# Cystatin domain-containing protein (CST3), Gallus gallus

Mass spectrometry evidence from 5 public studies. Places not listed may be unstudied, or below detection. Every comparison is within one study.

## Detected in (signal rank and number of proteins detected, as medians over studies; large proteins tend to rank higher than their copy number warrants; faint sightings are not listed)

- blood plasma — rank 99 of 160 (1 study)
- breast muscle — rank 740 of 1300 (1 study)
- bursa of Fabricius (Gallus gallus with Reticuloendotheliosis virus) — rank 2800 of 5600 (1 study)

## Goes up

- day 15 vs day 1 of chondrogenic culture, in chondrogenic micromass cultures from chicken embryonic limb bud chondroprogenitor cells: 6.5-fold (n=3)
- day 6 vs day 1 of chondrogenic culture, in chondrogenic micromass cultures from chicken embryonic limb bud chondroprogenitor cells: 7.6-fold (n=3)

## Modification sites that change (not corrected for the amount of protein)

- S115 phosphorylation (R4GLT1): 4 h incubation at 37.8 °C vs diapause, in chicken embryos (blastoderm): 1.9-fold lower (n=3)